PC 16:0_15:0

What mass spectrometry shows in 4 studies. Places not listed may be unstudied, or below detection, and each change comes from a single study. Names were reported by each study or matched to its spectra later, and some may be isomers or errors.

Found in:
- U2OS cells (Homo sapiens)	1 study
- lung (Mus musculus)	1 study
- lung (Mus musculus with Mycobacterium tuberculosis)	1 study
- blood serum (Mus musculus)	1 study
- feces (Mus musculus)	1 study
- CD8+ T cells (Mus musculus)	1 study

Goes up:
- high-cellulose purified diet vs low-fiber purified diet, both with anti-PD-1 [feces of female C57BL/6J mice bearing subcutaneous tumors]: 4.2x (n=6)